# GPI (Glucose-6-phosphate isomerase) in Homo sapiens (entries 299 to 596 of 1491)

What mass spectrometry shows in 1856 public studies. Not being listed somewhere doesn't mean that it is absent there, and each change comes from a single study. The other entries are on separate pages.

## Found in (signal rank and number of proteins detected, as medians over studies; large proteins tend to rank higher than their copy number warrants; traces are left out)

  skin-derived mast cells [no. 120 of 4100 (1 study)]
  memory T cells [no. 130 of 5500 (1 study)]
  HPAC cells [no. 120 of 4300 (2 studies, 91 to 140)]
  NB1 cells [no. 170 of 8300 (2 studies, 150 to 180)]
  nasal epithelium ALI culture [no. 120 of 4300 (1 study)]
  LPS141 cells [no. 150 of 6600 (1 study)]
  PC-3 cells [no. 130 of 5200 (9 studies, middle half 110 to 160)]
  SNU-423 cells [no. 150 of 6600 (1 study)]
  monocytes [no. 98 of 2900 (4 studies, 88 to 170)]
  ascending colon [no. 88 of 2300 (1 study)]
  kidney tubulointerstitium [no. 150 of 6800 (1 study)]
  imBMEP-A cells [no. 110 of 3500 (1 study)]
  kidney cortex [no. 100 of 3100 (3 studies, 83 to 140)]
  tumor [no. 150 of 6200 (1 study)]
  SK-N-BE(2) cells [no. 150 of 6600 (2 studies, 52 to 250)]
  nasal epithelium ALI culture (Homo sapiens with Severe acute respiratory syndrome coronavirus 2) [no. 120 of 4300 (1 study)]
  trophectoderm stem cells [no. 100 of 3000 (1 study)]
  dental pulp stem cells [no. 120 of 4400 (1 study)]
  K029A cells [no. 150 of 6600 (1 study)]
  iris [no. 99 of 2800 (1 study)]
  BT-549 cells [no. 140 of 5900 (4 studies, 110 to 270)]
  myoblasts (Homo sapiens with Zika virus) [no. 110 of 3300 (1 study)]
  EGI-1 cells [no. 140 of 5800 (1 study)]
  maternal-fetal contact region [no. 66 of 1200 (1 study)]
  kidney endothelial cells [no. 180 of 8500 (1 study)]
  HEK293 cells [no. 140 of 5400 (51 studies, middle half 68 to 200)]
  dentate gyrus [no. 130 of 4900 (1 study)]
  cerebral organoids [no. 140 of 5400 (9 studies, middle half 110 to 150)]
  HEK293A cells [no. 130 of 4400 (1 study)]
  umbilical cord blood [no. 90 of 2200 (1 study)]
  lymph node perfusate [no. 74 of 1500 (1 study)]
  amygdala [no. 80 of 1700 (1 study)]
  K562 cells [no. 150 of 5900 (23 studies, middle half 120 to 250)]
  lung endothelial cells [no. 180 of 8500 (1 study)]
  bone marrow plasma cells [no. 140 of 4900 (2 studies, 88 to 180)]
  liver metastasis [no. 160 of 7000 (1 study)]
  cardiac fibroblasts [no. 110 of 3200 (2 studies, 83 to 140)]
  C1R cells [no. 93 of 2200 (1 study)]
  U-87 MG cells [no. 110 of 3000 (3 studies, 100 to 320)]
  AMO-1 cells [no. 120 of 3900 (2 studies, 70 to 180)]
  ALL-SIL cells [no. 110 of 3300 (1 study)]
  thymus [no. 110 of 3100 (1 study)]
  cortical organoids [no. 140 of 4800 (5 studies, 28 to 330)]
  ovarian carcinoma [no. 130 of 4400 (1 study)]
  chronic lymphocytic leukemia cells [no. 120 of 3800 (3 studies, 61 to 270)]
  skeletal muscle [no. 91 of 2100 (17 studies, middle half 70 to 120)]
  jejunal enterocytes [no. 160 of 6200 (1 study)]
  ML-2 cells [no. 150 of 5800 (1 study)]
  MUTZ-3 cells [no. 130 of 4200 (1 study)]
  293T cells [no. 150 of 5400 (2 studies, 130 to 160)]
  jejunal mucosa [no. 160 of 6400 (1 study)]
  RPTEC/TERT1 cells [no. 120 of 3300 (2 studies, 100 to 130)]
  intermediate monocytes [no. 130 of 4100 (1 study)]
  ECRF24 cells [no. 120 of 3300 (1 study)]
  mature monocyte-derived dendritic cells (Homo sapiens with human herpesvirus 2) [no. 120 of 3800 (1 study)]
  BT12 cells [no. 98 of 2400 (1 study)]
  peripheral blood leukocytes [no. 130 of 4100 (1 study)]
  muscle-tendon tissue [no. 110 of 3000 (1 study)]
  iPSC-derived midbrain progenitor cells [no. 170 of 6700 (1 study)]
  synovial membrane [no. 170 of 7000 (1 study)]
  monocyte-derived mature dendritic cells (Homo sapiens with Human alphaherpesvirus 2) [no. 130 of 3900 (1 study)]
  fibroblasts (Homo sapiens with human cytomegalovirus) [no. 170 of 6600 (1 study)]
  liver sinusoidal endothelial cells [no. 170 of 6800 (1 study)]
  internal thoracic artery endothelial cells [no. 110 of 3000 (1 study)]
  Caco-2 cells (Homo sapiens with Severe acute respiratory syndrome coronavirus 2) [no. 150 of 5100 (4 studies, 94 to 190)]
  AGS cells [no. 150 of 5300 (3 studies, 140 to 150)]
  mature monocyte-derived dendritic cells (Homo sapiens with human herpesvirus 1) [no. 130 of 3800 (1 study)]
  LUHMES cells [no. 140 of 4700 (2 studies, 27 to 260)]
  acute myeloid leukemia cells [no. 140 of 4300 (1 study)]
  THP-1 cells (Homo sapiens with Semliki Forest virus) [no. 150 of 4900 (1 study)]
  regulatory T cells [no. 120 of 3100 (1 study)]
  trophectoderm-like cells [no. 190 of 8600 (1 study)]
  endometrial organoids [no. 68 of 1100 (1 study)]
  brain endothelial cells [no. 190 of 8500 (1 study)]
  lymphoblastoid cells [no. 130 of 3600 (2 studies, 88 to 160)]
  vertebral bone marrow [no. 58 of 760 (1 study)]
  liver microtissues [no. 76 of 1300 (1 study)]
  SH-SY5Y cells [no. 180 of 7100 (15 studies, middle half 120 to 220)]
  exocrine pancreas parenchyma [no. 100 of 2500 (1 study)]
  pericytes (Homo sapiens with Human immunodeficiency virus 1 with Severe acute respiratory syndrome coronavirus 2) [no. 170 of 6500 (1 study)]
  PANC-1 cells [no. 150 of 5300 (9 studies, middle half 140 to 240)]
  skeletal muscle fibers [no. 98 of 2200 (7 studies, 69 to 560)]
  colon submucosa/wall [no. 120 of 3000 (1 study)]
  VL-17A cells [no. 170 of 6100 (1 study)]
  PC-3 and PC-3M cells [no. 110 of 2600 (1 study)]
  hippocampal graft (Homo sapiens with Mus musculus) [no. 190 of 7600 (1 study)]
  microglia [no. 180 of 7200 (1 study)]
  dermal fibroblasts [no. 160 of 5300 (10 studies, middle half 90 to 420)]
  glioma stem cells [no. 180 of 7000 (3 studies, 27 to 190)]
  iPSC-derived astrocytes (Homo sapiens with JC polyomavirus) [no. 190 of 7600 (1 study)]
  high-grade glioma [no. 130 of 3500 (2 studies, 98 to 160)]
  AC16 cells (Homo sapiens with Severe acute respiratory syndrome coronavirus 2) [no. 140 of 4400 (1 study)]
  left ventricle myocardium [no. 110 of 2700 (3 studies, 59 to 560)]
  NCI-H1975 cells [no. 160 of 5500 (2 studies, 120 to 200)]
  ACH-3P cells [no. 110 of 2600 (1 study)]
  cardiac organoids [no. 160 of 5200 (2 studies, 110 to 200)]
  cardiac endothelial cells [no. 200 of 8400 (1 study)]
  SW620 cells [no. 160 of 5000 (6 studies, 84 to 280)]
  SK-MEL-147 cells [no. 200 of 8000 (1 study)]
  HPAF-II cells [no. 120 of 2700 (3 studies, 100 to 240)]
  metastatic pancreatic ductal adenocarcinoma tumor [no. 180 of 7000 (1 study)]
  mitral valve [no. 120 of 3000 (1 study)]
  bone marrow stromal cells [no. 120 of 2800 (2 studies, 69 to 170)]
  CD8+ T cells [no. 110 of 2400 (4 studies, 77 to 200)]
  BJ fibroblasts [no. 110 of 2500 (1 study)]
  glioblastoma cells [no. 130 of 3600 (7 studies, 57 to 220)]
  pancreatic ductal adenocarcinoma xenograft (Homo sapiens with Mus musculus) [no. 120 of 2800 (1 study)]
  JeKo-1 cells [no. 170 of 5500 (1 study)]
  bone marrow mesenchymal stromal cells [no. 160 of 4800 (2 studies, 110 to 200)]
  Hs68 cells [no. 76 of 1200 (1 study)]
  aortic endothelial cells [no. 180 of 6100 (2 studies, 150 to 200)]
  THP-1 macrophages [no. 160 of 4800 (9 studies, middle half 100 to 240)]
  conventional CD4+ T cells [no. 120 of 3000 (1 study)]
  brown adipocytes [no. 120 of 3100 (1 study)]
  HEK293T cells [no. 160 of 4700 (50 studies, middle half 110 to 230)]
  pancreatic ductal adenocarcinoma cells [no. 86 of 1400 (1 study)]
  head and neck squamous cell carcinoma tumor [no. 220 of 9200 (1 study)]
  CD3+ T cells [no. 130 of 3100 (1 study)]
  H226 cells [no. 130 of 3100 (1 study)]
  A375R cells [no. 170 of 5600 (1 study)]
  HT-29 cells [no. 190 of 7100 (6 studies, 40 to 420)]
  peripheral blood leukemia cells [no. 170 of 5600 (3 studies, 120 to 280)]
  LX-2 cells [no. 200 of 7300 (2 studies, 100 to 290)]
  mesangial cells [no. 190 of 6800 (1 study)]
  podocytes [no. 110 of 2400 (1 study)]
  subcutaneous adipose tissue [no. 130 of 3100 (4 studies, 31 to 300)]
  visceral adipose tissue [no. 110 of 2300 (3 studies, 34 to 120)]
  pericytes [no. 190 of 6500 (1 study)]
  mammary epithelial and breast cancer cell lines [no. 150 of 4300 (1 study)]
  peripheral blood AML blasts [no. 170 of 5500 (1 study)]
  leukocytes [no. 69 of 880 (1 study)]
  colon mucosa [no. 140 of 3700 (4 studies, 140 to 160)]
  RD cells [no. 200 of 7700 (2 studies, 200 to 210)]
  SEM cells [no. 210 of 8100 (1 study)]
  MDA-MB-231-LM2 cells [no. 180 of 5600 (1 study)]
  Huh7 cells (Homo sapiens with MERS coronavirus) [no. 200 of 6900 (1 study)]
  ocular surface [no. 95 of 1600 (1 study)]
  gingival crevicular fluid (Homo sapiens with microbial community) [no. 120 of 2500 (1 study)]
  TEX cells [no. 200 of 6800 (1 study)]
  MOLM-13 cells [no. 170 of 4800 (4 studies, 61 to 210)]
  GSC456 glioblastoma stem cells [no. 200 of 7000 (1 study)]
  T2 cells [no. 160 of 4700 (1 study)]
  pancreatic islets [no. 160 of 4700 (3 studies, 140 to 180)]
  ChiPS4 cells [no. 150 of 3900 (1 study)]
  NBL-S cells [no. 150 of 3900 (1 study)]
  HUVEC [no. 190 of 6000 (7 studies, 85 to 580)]
  SCC13 cells [no. 160 of 4400 (1 study)]
  iPSC-derived neural cells [no. 220 of 8300 (1 study)]
  type 1 skeletal muscle fibers [no. 100 of 1900 (1 study)]
  CD34+ bone marrow cells [no. 160 of 4100 (1 study)]
  monocyte-derived dendritic cells [no. 110 of 2100 (1 study)]
  QBI-293 cells [no. 200 of 7000 (1 study)]
  ileum [no. 140 of 3500 (1 study)]
  CFPAC-1 cells [no. 120 of 2300 (1 study)]
  pancreatic cancer cells [no. 190 of 6300 (3 studies, 100 to 700)]
  JHOC-5 cells [no. 200 of 6900 (2 studies, 160 to 250)]
  MDA-MB-231 cells [no. 160 of 4200 (39 studies, middle half 120 to 250)]
  pancreatic tumor epithelium [no. 140 of 3200 (1 study)]
  SCC61 cells [no. 140 of 3300 (1 study)]
  keratinocytes [no. 160 of 4100 (6 studies, 72 to 250)]
  breast tumor [no. 140 of 3200 (9 studies, middle half 130 to 210)]
  gingival crevicular fluid [no. 74 of 880 (1 study)]
  iPSC-derived neurons [no. 200 of 6800 (6 studies, 120 to 400)]
  Caki-1 cells [no. 120 of 2200 (3 studies, 46 to 150)]
  interventricular septum [no. 180 of 5400 (1 study)]
  SW48 cells [no. 140 of 3400 (1 study)]
  sputum [no. 94 of 1400 (4 studies, 32 to 190)]
  pericytes (Homo sapiens with Severe acute respiratory syndrome coronavirus 2) [no. 200 of 6500 (1 study)]
  MRC-5 cells [no. 120 of 2400 (2 studies, 82 to 160)]
  SNU-387 cells [no. 200 of 6300 (2 studies, 120 to 280)]
  OCI-AML3 cells [no. 180 of 5100 (2 studies, 100 to 260)]
  KGN cells [no. 160 of 4100 (3 studies, 110 to 260)]
  PL45 cells [no. 130 of 2500 (1 study)]
  thyroid gland [no. 160 of 4000 (3 studies, 160 to 180)]
  Burkitt lymphoma tumor [no. 180 of 4900 (1 study)]
  U2OS cells [no. 180 of 5200 (18 studies, middle half 140 to 410)]
  dermal interstitial fluid [no. 92 of 1300 (1 study)]
  myocardium [no. 140 of 2800 (1 study)]
  ACHN cells [no. 150 of 3400 (1 study)]
  SUP-T1 cells [no. 130 of 2700 (2 studies)]
  white blood cells [no. 120 of 2100 (2 studies, 77 to 160)]
  THP-1 cells [no. 170 of 4400 (20 studies, middle half 110 to 250)]
  adipocytes [no. 160 of 3700 (2 studies, 100 to 220)]
  H1944 cells [no. 130 of 2700 (1 study)]
  oral squamous cell carcinoma tissue [no. 110 of 1700 (1 study)]
  A431 cells [no. 200 of 6200 (4 studies, 26 to 500)]
  endothelial cells [no. 130 of 2700 (2 studies, 130 to 140)]
  HepG2 cells [no. 200 of 5700 (20 studies, middle half 140 to 280)]
  MD55A3 cells [no. 230 of 7700 (1 study)]
  Calu-3 cells [no. 230 of 7400 (2 studies, 100 to 350)]
  amnion [no. 120 of 2100 (1 study)]
  neural retina [no. 75 of 810 (1 study)]
  pancreatic β-like cell spheroids [no. 130 of 2400 (1 study)]
  DAOY cells [no. 200 of 5900 (2 studies, 43 to 360)]
  SaOS-2 cells [no. 190 of 5400 (2 studies, 29 to 360)]
  lentoid bodies [no. 250 of 8700 (1 study)]
  1BR3-hTERT cells [no. 230 of 7400 (1 study)]
  WM-266-4 cells [no. 130 of 2500 (1 study)]
  induced pluripotent stem cells [no. 220 of 7000 (20 studies, middle half 180 to 250)]
  HK-2 cells (Homo sapiens with Severe acute respiratory syndrome coronavirus 2) [no. 180 of 4300 (1 study)]
  honeycomb cyst airway [no. 160 of 3500 (1 study)]
  iPSC-derived macrophages [no. 180 of 4500 (4 studies, 130 to 310)]
  JSQ-3 cells [no. 150 of 3300 (1 study)]
  liver [no. 180 of 4700 (20 studies, middle half 130 to 290)]
  HPNE cells [no. 190 of 4900 (1 study)]
  AML cells [no. 210 of 5800 (4 studies, 39 to 410)]
  NCH82 cells [no. 140 of 2600 (1 study)]
  monocyte-derived macrophages [no. 160 of 3400 (11 studies, middle half 82 to 260)]
  NCI-H1650 cells [no. 160 of 3300 (1 study)]
  medulla oblongata [no. 150 of 2900 (1 study)]
  bone marrow mesenchymal stem cells [no. 170 of 4000 (3 studies, 120 to 380)]
  nasal secretions [no. 100 of 1400 (1 study)]
  UM-UC-3 cells [no. 170 of 4100 (2 studies, 120 to 230)]
  double-positive cells [no. 210 of 5800 (1 study)]
  HFFF2 cells [no. 220 of 6700 (1 study)]
  cartilage [no. 68 of 620 (1 study)]
  iPSC-derived myoblasts [no. 210 of 5700 (1 study)]
  HFF-1 cells (Homo sapiens with Monkeypox virus) [no. 150 of 3000 (1 study)]
  C3A cells [no. 160 of 3400 (1 study)]
  right atrial appendage [no. 170 of 3900 (1 study)]
  cardiac microtissue [no. 160 of 3300 (1 study)]
  cerebral thrombus [no. 63 of 530 (1 study)]
  hTERT RPE-1 cells [no. 230 of 7100 (3 studies, 180 to 440)]
  T47D cells [no. 180 of 4300 (8 studies, middle half 130 to 300)]
  Hs 766T cells [no. 140 of 2700 (1 study)]
  limbal epithelial stem cells [no. 180 of 4100 (1 study)]
  urinary bladder [no. 150 of 3100 (2 studies, 100 to 200)]
  spleen [no. 160 of 3200 (1 study)]
  infrarenal aorta [no. 130 of 2300 (1 study)]
  2102Ep cells [no. 160 of 3200 (1 study)]
  3D bone model [no. 160 of 3300 (1 study)]
  lung tumor [no. 190 of 4700 (5 studies, 93 to 410)]
  epidermal keratinocytes [no. 150 of 2900 (3 studies, 120 to 1100)]
  143B cells [no. 190 of 4500 (1 study)]
  luminal progenitor cells [no. 220 of 5800 (1 study)]
  NLF cells [no. 170 of 3600 (1 study)]
  SQ20B cells [no. 160 of 3200 (1 study)]
  THP-1 cells (Homo sapiens with Mycobacterium marinum) [no. 160 of 3100 (1 study)]
  peripheral blood mononuclear cells [no. 220 of 5900 (5 studies, 140 to 590)]
  HEK293T cells (Homo sapiens with Severe acute respiratory syndrome coronavirus 2) [no. 210 of 5200 (1 study)]
  HCA2 fibroblasts [no. 130 of 2000 (1 study)]
  KM12 cells [no. 210 of 5500 (2 studies, 24 to 400)]
  bladder cancer cell lines [no. 200 of 4900 (1 study)]
  MKN45 cells [no. 140 of 2400 (1 study)]
  AC16 cells [no. 230 of 6500 (2 studies, 180 to 290)]
  colorectal adenoma [no. 210 of 5200 (2 studies, 180 to 240)]
  uterine fluid [no. 140 of 2400 (1 study)]
  TT cells [no. 260 of 8100 (1 study)]
  neurons [no. 220 of 5800 (1 study)]
  embryonic stem cells [no. 250 of 7100 (6 studies, 160 to 300)]
  NUGC-4 cells [no. 140 of 2300 (1 study)]
  tumor interstitial fluid [no. 110 of 1400 (2 studies, 76 to 140)]
  pancreatic duct-like organoids [no. 210 of 5200 (2 studies, 190 to 240)]
  HFF-1 cells (Homo sapiens with Human betaherpesvirus 5) [no. 210 of 5100 (1 study)]
  bone marrow mesenchymal progenitor cells [no. 180 of 3500 (1 study)]
  wound fluid [no. 82 of 750 (1 study)]
  iPSC-derived midbrain dopaminergic neurons [no. 250 of 6800 (2 studies, 120 to 370)]
  induced neurons [no. 230 of 5900 (5 studies, 100 to 520)]
  coronary artery endothelial cells [no. 190 of 3900 (4 studies, 140 to 700)]
  iPSC-derived neuronal cells [no. 260 of 7600 (1 study)]
  triple-negative breast cancer cells [no. 140 of 2300 (1 study)]
  OVCAR-3 cells [no. 260 of 7300 (3 studies, 190 to 300)]
  iPSC-derived endothelial cells [no. 250 of 6700 (1 study)]
  Hep3B2.1-7 cells [no. 250 of 6600 (1 study)]
  MCF7 and T47D cells [no. 260 of 7400 (1 study)]
  platelets [no. 170 of 3100 (7 studies, 120 to 310)]
  KCNR cells [no. 290 of 8700 (1 study)]
  cancer-associated fibroblasts [no. 250 of 6700 (2 studies, 140 to 370)]
  blood platelets [no. 160 of 2600 (4 studies, 38 to 280)]
  brainstem organoids [no. 170 of 3000 (1 study)]
  sperm [no. 160 of 2600 (9 studies, middle half 100 to 220)]
  hepatocytes [no. 180 of 3500 (7 studies, 140 to 330)]
  HPB-ALL cells [no. 180 of 3200 (1 study)]
  kidney tubules [no. 220 of 5000 (1 study)]
  CD4+CCR6+ T cells [no. 220 of 5000 (1 study)]
  rectal cancer [no. 200 of 4000 (1 study)]
  HMEC-1 cells [no. 180 of 3300 (1 study)]
  mesenchymal stem cells [no. 220 of 4800 (4 studies, 150 to 1300)]
  cultured breast cell line [no. 260 of 6900 (1 study)]
  HPDE cells [no. 160 of 2500 (1 study)]
  MKL-1 cells (Homo sapiens with Merkel cell polyomavirus) [no. 200 of 3900 (1 study)]
  colon [no. 150 of 2300 (9 studies, middle half 130 to 220)]
  kidney [no. 170 of 2700 (10 studies, middle half 100 to 190)]
  brain parenchyma [no. 76 of 570 (1 study)]
  left atrial appendage [no. 150 of 2200 (1 study)]
  BJ-5ta cells [no. 260 of 6400 (1 study)]
  HEL cells [no. 240 of 5500 (1 study)]
  mammary xenograft tumor (Homo sapiens with Mus musculus) [no. 290 of 8100 (1 study)]
  MSTO-211H spheroids [no. 62 of 360 (1 study)]
  pancreas [no. 220 of 4500 (5 studies, 130 to 390)]
  NCI-H929 cells [no. 300 of 8500 (1 study)]
  thoracic aorta [no. 270 of 6800 (1 study)]
  endothelial colony forming cells [no. 300 of 8300 (1 study)]
  umbilical vein endothelial cells [no. 210 of 4100 (6 studies, 54 to 540)]
  SeAx cells [no. 200 of 3500 (1 study)]
  intrahepatic cholangiocarcinoma cell lines [no. 170 of 2700 (1 study)]
  PANC-1 and stellate cell co-culture [no. 160 of 2200 (1 study)]
  terminal ileum [no. 130 of 1500 (1 study)]